## Chitinase 6 (Cht6) in Oryza sativa

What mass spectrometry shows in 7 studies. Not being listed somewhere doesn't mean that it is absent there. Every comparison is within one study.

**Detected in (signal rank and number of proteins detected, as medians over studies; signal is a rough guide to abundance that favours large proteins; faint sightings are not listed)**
- seedling	no. 1600 of 4200 (1 study)
- shoot	no. 2200 of 4300 (1 study)
- shoot (Oryza sativa with Rhizoctonia solani)	no. 2600 of 4300 (1 study)
- leaf	no. 3100 of 6200 (5 studies, 820 to 4800)

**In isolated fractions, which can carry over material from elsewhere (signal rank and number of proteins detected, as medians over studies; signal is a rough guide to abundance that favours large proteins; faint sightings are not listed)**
- shoot, extracellular vesicles	no. 680 of 3900 (1 study)
- shoot, extracellular vesicles (Oryza sativa with Rhizoctonia solani)	no. 860 of 3300 (1 study)